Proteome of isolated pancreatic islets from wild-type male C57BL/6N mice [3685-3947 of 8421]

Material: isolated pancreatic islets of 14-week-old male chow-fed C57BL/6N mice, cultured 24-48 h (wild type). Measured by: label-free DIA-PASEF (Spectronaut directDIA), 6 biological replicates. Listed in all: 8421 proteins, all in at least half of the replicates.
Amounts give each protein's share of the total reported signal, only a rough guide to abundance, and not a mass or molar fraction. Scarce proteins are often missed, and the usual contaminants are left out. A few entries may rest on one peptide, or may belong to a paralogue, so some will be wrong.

gene	protein id	name	abundance (ppm)
Sltm	Q8CH25	SAFB-like transcription modulator	35
Tbc1d22a	Q8R5A6	TBC1 domain family member 22A	35
Tmco1	Q921L3	Calcium load-activated calcium channel	35
Card19	Q9D1I2	Caspase recruitment domain-containing protein 19	35
Rbm27	Q5SFM8	RNA-binding protein 27	35
Gdap2	Q9DBL2	Ganglioside-induced differentiation-associated protein 2	35
Sgk2	Q9QZS5	Serine/threonine-protein kinase Sgk2	35
B3GNT2	Q9Z222	N-acetyllactosaminide beta-1,3-N-acetylglucosaminyltransferase 2	35
Nras	P08556	GTPase NRas	35
Stx16	Q8BVI5	Syntaxin-16	34
Dmap1	Q9JI44	DNA methyltransferase 1-associated protein 1	34
Trmu	Q9DAT5	Mitochondrial tRNA-specific 2-thiouridylase 1	34
Hebp1	Q9R257	Heme-binding protein 1	34
Pcif1	P59114	mRNA (2'-O-methyladenosine-N(6)-)-methyltransferase	34
Alg3	Q8K2A8	Dol-P-Man:Man(5)GlcNAc(2)-PP-Dol alpha-1,3-mannosyltransferase	34
Ifi35	Q9D8C4	Interferon-induced 35 kDa protein homolog	34
Znf512	Q69Z99	Zinc finger protein 512	34
Adissp	Q9D1K7	Adipose-secreted signaling protein	34
Mfn2	Q80U63	Mitofusin-2	34
Llgl2	Q3TJ91	LLGL scribble cell polarity complex component 2	34
Kcmf1	Q80UY2	E3 ubiquitin-protein ligase KCMF1	34
Eml2	Q7TNG5	Echinoderm microtubule-associated protein-like 2	34
Ints12	Q9D168	Integrator complex subunit 12	34
Dap3	Q9ER88	Small ribosomal subunit protein mS29	34
Fam221a	Q8C790	Protein FAM221A	34
Cc2d1a	Q8K1A6	Coiled-coil and C2 domain-containing protein 1A	34
Thnsl2	Q80W22	Threonine synthase-like 2	34
Vps50	Q8CI71	Syndetin	34
Mpc1	P63030	Mitochondrial pyruvate carrier 1	34
Arih1	Q9Z1K5	E3 ubiquitin-protein ligase ARIH1	34
Rnf40	Q3U319	E3 ubiquitin-protein ligase BRE1B	34
Cnot7	Q60809	CCR4-NOT transcription complex subunit 7	34
Itsn2	Q9Z0R6	Intersectin-2	34
Nup133	Q8R0G9	Nuclear pore complex protein Nup133	34
St8sia1	Q64687	Alpha-N-acetylneuraminide alpha-2,8-sialyltransferase	34
Hspbp1	Q99P31	Hsp70-binding protein 1	34
Sdhaf4	Q8BTE0	Succinate dehydrogenase assembly factor 4, mitochondrial	34
Tubb6	Q922F4	Tubulin beta-6 chain	34
Coq8a	Q60936	Atypical kinase COQ8A, mitochondrial	34
Magt1	Q9CQY5	Dolichyl-diphosphooligosaccharide--protein glycosyltransferase subunit MAGT1	34
Utp15	Q8C7V3	U3 small nucleolar RNA-associated protein 15 homolog	34
Slc30a1	Q60738	Proton-coupled zinc antiporter SLC30A1	34
Uvrag	Q8K245	UV radiation resistance-associated protein	34
Abcb8	Q9CXJ4	Mitochondrial potassium channel ATP-binding subunit	34
Tceal3	Q8R0A5	Transcription elongation factor A protein-like 3	34
D17h6s53e	Q9Z1R4	Uncharacterized protein C6orf47 homolog	34
Fga	E9PV24	Fibrinogen alpha chain	34
Tmem230	Q8CIB6	Transmembrane protein 230	34
Enah	Q03173	Protein enabled homolog	34
Pdha2	P35487	Pyruvate dehydrogenase E1 component subunit alpha, testis-specific form, mitochondrial	34
Rab12	P35283	Ras-related protein Rab-12	34
Usp34	Q6ZQ93	Ubiquitin carboxyl-terminal hydrolase 34	34
Nudcd2	Q9CQ48	NudC domain-containing protein 2	34
Commd5	Q8R395	COMM domain-containing protein 5	34
Zc3h14	Q8BJ05	Zinc finger CCCH domain-containing protein 14	34
Gatb	Q99JT1	Glutamyl-tRNA(Gln) amidotransferase subunit B, mitochondrial	34
Thbd	P15306	Thrombomodulin	34
Cplx2	P84086	Complexin-2	34
Agpat2	Q8K3K7	1-acyl-sn-glycerol-3-phosphate acyltransferase beta	34
Sms	P97355	Spermine synthase	34
Gne	Q91WG8	Bifunctional UDP-N-acetylglucosamine 2-epimerase/N-acetylmannosamine kinase	34
Plekha1	Q8BUL6	Pleckstrin homology domain-containing family A member 1	34
Ccdc126	Q8BIS8	Coiled-coil domain-containing protein 126	34
Col12a1	Q60847	Collagen alpha-1(XII) chain	34
Ppp6r1	Q7TSI3	Serine/threonine-protein phosphatase 6 regulatory subunit 1	34
Bbs1	Q3V3N7	BBSome complex member BBS1	34
Tbce	Q8CIV8	Tubulin-specific chaperone E	34
H2ac4/H2ac6/H2ac7/…	C0HKE1	Histone H2A type 1-B	34
Ube2q1	Q7TSS2	Ubiquitin-conjugating enzyme E2 Q1	34
Cer1	O55233	Cerberus	34
Sytl1	Q99N80	Synaptotagmin-like protein 1	33
Arf1	P84078	ADP-ribosylation factor 1	33
Rbm5	Q91YE7	RNA-binding protein 5	33
Wdr59	Q8C0M0	GATOR2 complex protein WDR59	33
Odr4	Q4PJX1	Protein odr-4 homolog	33
Grcc10	O35127	Protein C10	33
Prpf4	Q9DAW6	U4/U6 small nuclear ribonucleoprotein Prp4	33
Mcts1	Q9DB27	Malignant T-cell-amplified sequence 1	33
Ddah2	Q99LD8	Putative hydrolase DDAH2	33
Ikbkg	O88522	NF-kappa-B essential modulator	33
Hdhd3	Q9CYW4	Haloacid dehalogenase-like hydrolase domain-containing protein 3	33
Nipal1	Q8BMW7	Magnesium transporter NIPA3	33
Mark2	Q05512	Serine/threonine-protein kinase MARK2	33
Gpsm1	Q6IR34	G-protein-signaling modulator 1	33
Efcab14	Q8BGQ6	EF-hand calcium-binding domain-containing protein 14	33
Dhx57	Q6P5D3	Putative ATP-dependent RNA helicase DHX57	33
Specc1l	Q2KN98	Cytospin-A	33
Tmem9	Q9CR23	Proton-transporting V-type ATPase complex assembly regulator TMEM9	33
Tmem209	Q8BRG8	Transmembrane protein 209	33
Ctcf	Q61164	Transcriptional repressor CTCF	33
Ctnna2	Q61301	Catenin alpha-2	33
Crkl	P47941	Crk-like protein	33
Tmem127	Q8BGP5	Transmembrane protein 127	33
Shc1	P98083	SHC-transforming protein 1	33
Ccdc12	Q8R344	Coiled-coil domain-containing protein 12	33
Erbin	Q80TH2	Erbin	33
Ppp4r1	Q8K2V1	Serine/threonine-protein phosphatase 4 regulatory subunit 1	33
Q80WR5	Q80WR5	UPF0688 protein C1orf174 homolog	33
Aldoc	P05063	Fructose-bisphosphate aldolase C	33
Pqbp1	Q91VJ5	Polyglutamine-binding protein 1	33
Trappc13	Q3TIR1	Trafficking protein particle complex subunit 13	33
Abca5	Q8K448	Cholesterol transporter ABCA5	33
Tfip11	Q9ERA6	Tuftelin-interacting protein 11	33
Gabarap	Q9DCD6	Gamma-aminobutyric acid receptor-associated protein	33
Cnot9	Q9JKY0	CCR4-NOT transcription complex subunit 9	33
Sncg	Q9Z0F7	Gamma-synuclein	33
Mast4	Q811L6	Microtubule-associated serine/threonine-protein kinase 4	33
Insrr	Q9WTL4	Insulin receptor-related protein	33
Ankle2	Q6P1H6	Ankyrin repeat and LEM domain-containing protein 2	33
Mea1	Q64327	Male-enhanced antigen 1	33
Ripk1	Q60855	Receptor-interacting serine/threonine-protein kinase 1	33
Ush1c	Q9ES64	Harmonin	33
Lars2	Q8VDC0	Probable leucine--tRNA ligase, mitochondrial	33
Paxbp1	P58501	PAX3- and PAX7-binding protein 1	33
Cpne1	Q8C166	Copine-1	33
Wdr82	Q8BFQ4	WD repeat-containing protein 82	33
Nudt12	Q9DCN1	NAD-capped RNA hydrolase NUDT12	33
Irf6	P97431	Interferon regulatory factor 6	33
Dzank1	Q8C008	Double zinc ribbon and ankyrin repeat-containing protein 1	33
Erg28	Q9ERY9	Ergosterol biosynthetic protein 28 homolog	33
Large2	Q5XPT3	Xylosyl- and glucuronyltransferase LARGE2	33
Pus10	Q9D3U0	tRNA pseudouridine synthase Pus10	33
Add3	Q9QYB5	Gamma-adducin	33
Hook2	Q7TMK6	Protein Hook homolog 2	33
Ttc8	Q8VD72	Tetratricopeptide repeat protein 8	33
Trappc4	Q9ES56	Trafficking protein particle complex subunit 4	33
Lmf2	Q8C3X8	Lipase maturation factor 2	32
Fyttd1	Q91Z49	UAP56-interacting factor	32
Usp24	B1AY13	Ubiquitin carboxyl-terminal hydrolase 24	32
Sstr3	P30935	Somatostatin receptor type 3	32
Ergic2	Q9CR89	Endoplasmic reticulum-Golgi intermediate compartment protein 2	32
Pum1	Q80U78	Pumilio homolog 1	32
Vps8	Q0P5W1	Vacuolar protein sorting-associated protein 8 homolog	32
Colgalt1	Q8K297	Procollagen galactosyltransferase 1	32
Eya3	P97480	Protein phosphatase EYA3	32
Rnf130	Q8VEM1	E3 ubiquitin-protein ligase RNF130	32
Fas	P25446	Tumor necrosis factor receptor superfamily member 6	32
Pak3	Q61036	Serine/threonine-protein kinase PAK 3	32
Chmp2b	Q8BJF9	Charged multivesicular body protein 2b	32
Celf3	Q8CIN6	CUGBP Elav-like family member 3	32
Crtap	Q9CYD3	Cartilage-associated protein	32
Mboat2	Q8R3I2	Membrane-bound glycerophospholipid O-acyltransferase 2	32
Tango6	Q8C3S2	Transport and Golgi organization protein 6 homolog	32
Akt1s1	Q9D1F4	Proline-rich AKT1 substrate 1	32
Chd2	E9PZM4	Chromodomain-helicase-DNA-binding protein 2	32
Slc37a3	Q3TIT8	Sugar phosphate exchanger 3	32
Nln	Q91YP2	Neurolysin, mitochondrial	32
Rimoc1	Q8BR90	RAB7A-interacting MON1-CCZ1 complex subunit 1	32
P33monox	Q9DBN4	Putative monooxygenase p33MONOX	32
Spint1	Q9R097	Kunitz-type protease inhibitor 1	32
Nup50	Q9JIH2	Nuclear pore complex protein Nup50	32
Lcat	P16301	Phosphatidylcholine-sterol acyltransferase	32
Oard1	Q8R5F3	ADP-ribose glycohydrolase OARD1	32
Zng1	Q8VEH6	Zinc-regulated GTPase metalloprotein activator 1	32
Wipf2	Q6PEV3	WAS/WASL-interacting protein family member 2	32
Tnpo2	Q99LG2	Transportin-2	32
Fpgt	G5E8F4	Fucose-1-phosphate guanylyltransferase	32
Smarca2	Q6DIC0	SWI/SNF-related matrix-associated actin-dependent regulator of chromatin subfamily A member 2	32
Glb1l2	Q3UPY5	Beta-galactosidase-1-like protein 2	32
Sco1	Q5SUC9	Protein SCO1 homolog, mitochondrial	32
Elovl1	Q9JLJ5	Very long chain fatty acid elongase 1	32
Chtop	Q9CY57	Chromatin target of PRMT1 protein	32
Ndufaf6	A2AIL4	NADH dehydrogenase (ubiquinone) complex I, assembly factor 6	32
Lrrcc1	Q69ZB0	Leucine-rich repeat and coiled-coil domain-containing protein 1	32
Adarb1	Q91ZS8	Double-stranded RNA-specific editase 1	32
Rpa1	Q8VEE4	Replication protein A 70 kDa DNA-binding subunit	32
Lgalsl	Q8VED9	Galectin-related protein	32
Phyhipl	Q8BGT8	Phytanoyl-CoA hydroxylase-interacting protein-like	32
Reg1	P43137	Lithostathine-1	32
Ube2v2	Q9D2M8	Ubiquitin-conjugating enzyme E2 variant 2	32
Isy1	Q69ZQ2	Pre-mRNA-splicing factor ISY1 homolog	32
Itsn1	Q9Z0R4	Intersectin-1	32
Ahctf1	Q8CJF7	Protein ELYS	32
Lactb	Q9EP89	Serine beta-lactamase-like protein LACTB, mitochondrial	32
Ablim1	Q8K4G5	Actin-binding LIM protein 1	32
Kifbp	Q6ZPU9	KIF-binding protein	32
Meaf6	Q2VPQ9	Chromatin modification-related protein MEAF6	32
Apod	P51910	Apolipoprotein D	32
Celf1	P28659	CUGBP Elav-like family member 1	32
Ecm1	Q61508	Extracellular matrix protein 1	32
Syvn1	Q9DBY1	E3 ubiquitin-protein ligase synoviolin	32
Olfml2b	Q3V1G4	Olfactomedin-like protein 2B	32
Spon2	Q8BMS2	Spondin-2	32
Slc9a7	Q8BLV3	Sodium/hydrogen exchanger 7	32
Q99KU6	Q99KU6	Bombesin receptor-activated protein C6orf89 homolog	32
Mtmr2	Q9Z2D1	Phosphatidylinositol-3,5-bisphosphate 3-phosphatase MTMR2	32
Psmb10	O35955	Proteasome subunit beta type-10	32
Robo2	Q7TPD3	Roundabout homolog 2	32
Sars2	Q9JJL8	Serine--tRNA ligase, mitochondrial	32
Dym	Q8CHY3	Dymeclin	32
Atg2b	Q80XK6	Autophagy-related protein 2 homolog B	32
Armc6	Q8BNU0	Armadillo repeat-containing protein 6	31
Gpaa1	Q9WTK3	GPI-anchor transamidase component GPAA1	31
Gca	Q8VC88	Grancalcin	31
Pnpla6	Q3TRM4	Patatin-like phospholipase domain-containing protein 6	31
Polr2e	Q80UW8	DNA-directed RNA polymerases I, II, and III subunit RPABC1	31
Atg4c	Q811C2	Cysteine protease ATG4C	31
Mepce	Q8K3A9	7SK snRNA methylphosphate capping enzyme	31
Icam5	Q60625	Intercellular adhesion molecule 5	31
Mrpl43	Q99N89	Large ribosomal subunit protein mL43	31
Dio1	Q61153	Type I iodothyronine deiodinase	31
Sun5	Q9DA32	SUN domain-containing protein 5	31
Urm1	Q9D2P4	Ubiquitin-related modifier 1	31
Mprip	P97434	Myosin phosphatase Rho-interacting protein	31
Rnf13	O54965	E3 ubiquitin-protein ligase RNF13	31
Akr1c18	Q8K023	Aldo-keto reductase family 1 member C18	31
Clip2	Q9Z0H8	CAP-Gly domain-containing linker protein 2	31
Isg20	Q9JL16	Interferon-stimulated gene 20 kDa protein	31
Ppm1f	Q8CGA0	Protein phosphatase 1F	31
Spns1	Q8R0G7	Protein spinster homolog 1	31
Tgfbi	P82198	Transforming growth factor-beta-induced protein ig-h3	31
Dph7	Q9CYU6	Diphthine methyltransferase	31
Adnp	Q9Z103	Activity-dependent neuroprotector homeobox protein	31
Strbp	Q91WM1	Spermatid perinuclear RNA-binding protein	31
Cyfip1	Q7TMB8	Cytoplasmic FMR1-interacting protein 1	31
Mrpl27	Q99N92	Large ribosomal subunit protein bL27m	31
Pigv	Q7TPN3	GPI alpha-1,6-mannosyltransferase 2	31
Ppp4r3a	Q6P2K6	Serine/threonine-protein phosphatase 4 regulatory subunit 3A	31
Mrpl50	Q8VDT9	Large ribosomal subunit protein mL50	31
Dnajc2	P54103	DnaJ homolog subfamily C member 2	31
Maz	P56671	Myc-associated zinc finger protein	31
Hemk2	Q6SKR2	Methyltransferase HEMK2	31
Abcc1	O35379	Multidrug resistance-associated protein 1	31
Acsl3	Q9CZW4	Fatty acid CoA ligase Acsl3	31
Slc30a6	Q8BJM5	Zinc transporter 6	31
Mrps33	Q9D2R8	Small ribosomal subunit protein mS33	31
Ddx50	Q99MJ9	ATP-dependent RNA helicase DDX50	31
Rpp30	O88796	Ribonuclease P protein subunit p30	31
Mageh1	Q9NWG9	Melanoma-associated antigen H1	31
Trappc1	Q5NCF2	Trafficking protein particle complex subunit 1	31
Cetn2	Q9R1K9	Centrin-2	31
Gad1	P48318	Glutamate decarboxylase 1	31
Efemp1	Q8BPB5	EGF-containing fibulin-like extracellular matrix protein 1	31
Camsap3	Q80VC9	Calmodulin-regulated spectrin-associated protein 3	31
Dnmt1	P13864	DNA (cytosine-5)-methyltransferase 1	31
Elavl4	Q61701	ELAV-like protein 4	31
Slc25a51	Q5HZI9	Mitochondrial nicotinamide adenine dinucleotide transporter SLC25A51	31
Plekhb2	Q9QZC7	Pleckstrin homology domain-containing family B member 2	31
Homer1	Q9Z2Y3	Homer protein homolog 1	31
Habp4	Q9JKS5	Intracellular hyaluronan-binding protein 4	31
Gltp	Q9JL62	Glycolipid transfer protein	31
Tbrg4	Q91YM4	FAST kinase domain-containing protein 4	31
Dnajc11	Q5U458	DnaJ homolog subfamily C member 11	31
Ddx31	Q6NZQ2	ATP-dependent DNA helicase DDX31	31
Mrps26	Q80ZS3	Small ribosomal subunit protein mS26	31
Gtpbp3	Q923K4	5-taurinomethyluridine-[tRNA] synthase subunit GTPB3, mitochondrial	31
Mrps21	P58059	Small ribosomal subunit protein bS21m	31
Lysmd2	Q9D7V2	LysM and putative peptidoglycan-binding domain-containing protein 2	31
Fads6	Q80UG1	Fatty acid desaturase 6	31
S100a10	P08207	Protein S100-A10	31
Rfxap	Q8VCG9	Regulatory factor X-associated protein	31
Prkra	Q9WTX2	Interferon-inducible double-stranded RNA-dependent protein kinase activator A	31
Gla	P51569	Alpha-galactosidase A	31
Ppih	Q9D868	Peptidyl-prolyl cis-trans isomerase H	31
Scnn1b	Q9WU38	Epithelial sodium channel subunit beta	31
Ciao2a	Q9DCL2	Cytosolic iron-sulfur assembly component 2A	30
Pigb	Q9JJQ0	GPI alpha-1,2-mannosyltransferase 3	30
Terf2ip	Q91VL8	Telomeric repeat-binding factor 2-interacting protein 1	30
Gys1	Q9Z1E4	Glycogen [starch] synthase, muscle	30
Mff	Q6PCP5	Mitochondrial fission factor	30
Rraga	Q80X95	Ras-related GTP-binding protein A	30
Csnk1d	Q9DC28	Casein kinase I isoform delta	30
Naa10	Q9QY36	N-alpha-acetyltransferase 10	30